**AWN – Spermadhesin AWN in Sus scrofa**

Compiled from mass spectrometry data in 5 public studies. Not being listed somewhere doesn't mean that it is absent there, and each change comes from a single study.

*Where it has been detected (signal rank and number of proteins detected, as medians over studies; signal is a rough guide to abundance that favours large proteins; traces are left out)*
sperm: rank 1 of 1700 (1 study)
sperm: rank 3 of 1800 (1 study)

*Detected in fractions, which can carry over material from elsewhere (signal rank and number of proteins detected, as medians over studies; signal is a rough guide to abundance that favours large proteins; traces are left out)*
seminal plasma, extracellular vesicles: rank 4 of 1700 (3 studies, 3 to 6)